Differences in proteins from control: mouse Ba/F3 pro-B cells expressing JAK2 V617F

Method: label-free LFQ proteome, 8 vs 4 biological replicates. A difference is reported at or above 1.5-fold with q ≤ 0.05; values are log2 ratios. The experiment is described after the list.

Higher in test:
- Pdcd4, Programmed cell death protein 4	+1.5, 8/8 agree
- Dpy19l1, Protein C-mannosyl-transferase DPY19L1	+1.3, 5/5 agree
- Znhit6, Box C/D snoRNA protein 1	+1.0, 8/8 agree
- Nubpl, Iron-sulfur cluster transfer protein NUBPL	+0.9, 8/8 agree
- Hacl1, 2-hydroxyacyl-CoA lyase 1	+0.9, 8/8 agree
- Oas3, 2'-5'-oligoadenylate synthase 3	+0.8, 8/8 agree
- Itpr2, Inositol 1,4,5-trisphosphate-gated calcium channel ITPR2	+0.8, 8/8 agree
- Btd, Biotinidase	+0.8, 8/8 agree
- Cyth4, Cytohesin-4	+0.8, 7/7 agree
- Lgalsl, Galectin-related protein	+0.8, 8/8 agree
- St3gal4, CMP-N-acetylneuraminate-beta-galactosamide-alpha-2,3-sialyltransferase 4	+0.7, 8/8 agree
- Sec14l2, SEC14-like protein 2	+0.7, 8/8 agree
- Cutc, Copper homeostasis protein cutC homolog	+0.7, 8/8 agree
- Med30, Mediator of RNA polymerase II transcription subunit 30	+0.7, 8/8 agree
- Pdp1, [Pyruvate dehydrogenase [acetyl-transferring]]-phosphatase 1, mitochondrial	+0.7, 8/8 agree
- Arhgef40, Rho guanine nucleotide exchange factor 40	+0.7, 8/8 agree
- Optn, Optineurin	+0.7, 8/8 agree
- Atg12, Ubiquitin-like protein ATG12	+0.7, 8/8 agree
- Tsc2, Tuberin	+0.7, 8/8 agree
- Pts, 6-pyruvoyl tetrahydrobiopterin synthase	+0.7, 8/8 agree
- Krit1, Krev interaction trapped protein 1	+0.7, 8/8 agree
- Ncf1, Neutrophil cytosol factor 1	+0.7, 8/8 agree
- Pitpnm1, Membrane-associated phosphatidylinositol transfer protein 1	+0.7, 8/8 agree
- Akt3, RAC-gamma serine/threonine-protein kinase	+0.6, 8/8 agree
- Tyw1, S-adenosyl-L-methionine-dependent tRNA 4-demethylwyosine synthase TYW1	+0.6, 8/8 agree
- Pld3, 5'-3' exonuclease PLD3	+0.6, 8/8 agree
- Cdc37l1, Hsp90 co-chaperone Cdc37-like 1	+0.6, 8/8 agree
- Pld4, 5'-3' exonuclease PLD4	+0.6, 8/8 agree
- Mak16, Protein MAK16 homolog	+0.6, 8/8 agree
- Glrx, Glutaredoxin-1	+0.6, 8/8 agree
- Rmdn1, Regulator of microtubule dynamics protein 1	+0.6, 8/8 agree
- Dennd10, DENN domain-containing protein 10	+0.6, 8/8 agree
- Sdr39u1, Epimerase family protein SDR39U1	+0.6, 8/8 agree
- Tsen34, tRNA-splicing endonuclease subunit Sen34	+0.6, 8/8 agree
- Ngly1, Peptide-N(4)-(N-acetyl-beta-glucosaminyl)asparagine amidase	+0.6, 8/8 agree

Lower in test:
- Arhgap19, Rho GTPase-activating protein 19	-1.8, 6/6 agree
- Sh2b1, SH2B adapter protein 1	-1.2, 7/7 agree
- Ifrd1, Interferon-related developmental regulator 1	-1.1, 8/8 agree
- Nudt1, Oxidized purine nucleoside triphosphate hydrolase	-1.1, 3/3 agree
- Slc16a6, Monocarboxylate transporter 7	-1.0, 8/8 agree
- Bloc1s5, Biogenesis of lysosome-related organelles complex 1 subunit 5	-1.0, 8/8 agree
- Ncaph2, Condensin-2 complex subunit H2	-0.9, 8/8 agree
- Itch, E3 ubiquitin-protein ligase Itchy	-0.9, 8/8 agree
- Polr2l, DNA-directed RNA polymerases I, II, and III subunit RPABC5	-0.9, 8/8 agree
- Ube2h, Ubiquitin-conjugating enzyme E2 H	-0.8, 8/8 agree
- Ulbp1, UL16 binding protein 1	-0.8, 8/8 agree
- Exosc1, Exosome complex component CSL4	-0.8, 8/8 agree
- Taf6l, TAF6-like RNA polymerase II p300/CBP-associated factor-associated factor 65 kDa subunit 6L	-0.8, 8/8 agree
- Ybx1, Y-box-binding protein 1	-0.8, 8/8 agree
- Nckap5l, Nck-associated protein 5-like	-0.8, 6/6 agree
- Klhdc10, Kelch domain-containing protein 10	-0.8, 8/8 agree
- Rbpj, Recombining binding protein suppressor of hairless	-0.8, 8/8 agree
- Mapkapk3, MAP kinase-activated protein kinase 3	-0.8, 6/6 agree
- Gpr107, Protein GPR107	-0.7, 8/8 agree
- Ppox, Protoporphyrinogen oxidase	-0.7, 8/8 agree
- Cyba, Cytochrome b-245 light chain	-0.7, 8/8 agree
- Mllt1, Btk-PH-domain binding protein	-0.7, 8/8 agree
- Fpgs, Folylpolyglutamate synthase, mitochondrial	-0.7, 8/8 agree
- Tfap4, Activator protein 4	-0.7, 8/8 agree
- Slc39a14, Metal cation symporter ZIP14	-0.7, 8/8 agree
- Cep162, Centrosomal protein of 162 kDa	-0.7, 8/8 agree
- Cbx5, Chromobox protein homolog 5	-0.7, 8/8 agree
- Pycr1, Pyrroline-5-carboxylate reductase 1, mitochondrial	-0.6, 7/8 agree
- Arln, Sarcoplasmic/endoplasmic reticulum calcium ATPase regulator ARLN	-0.6, 8/8 agree
- Tk1, Thymidine kinase, cytosolic	-0.6, 8/8 agree
- Hjurp, Holliday junction recognition protein	-0.6, 8/8 agree
- Anapc10, Anaphase-promoting complex subunit 10	-0.6, 8/8 agree
- Mafg, Transcription factor MafG	-0.6, 8/8 agree
- Ecd, Protein ecdysoneless homolog	-0.6, 8/8 agree
- Med15, Mediator of RNA polymerase II transcription subunit 15	-0.6, 8/8 agree
- Mfap3, Microfibril-associated glycoprotein 3	-0.6, 8/8 agree
- Xylb, Xylulose kinase	-0.6, 8/8 agree

The two groups: Ybx1 shRNA knockdown vs non-targeting shRNA. Ba/F3 murine pro-B cells made cytokine-independent by the JAK2 V617F mutation were depleted of Ybx1, a Y-box RNA-binding protein that acts in splicing and translation, using two independent shRNAs. They were compared with cells carrying a non-targeting shRNA by label-free whole-proteome mass spectrometry.

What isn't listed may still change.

Ybx1 itself is about 1.7-fold lower, so the knockdown is partial, and the other changes are mostly small, under about 3-fold. The proteins shifted span diverse functions without one dominant pathway, including Pdcd4 and Tsc2 up and the adaptor Sh2b1 down.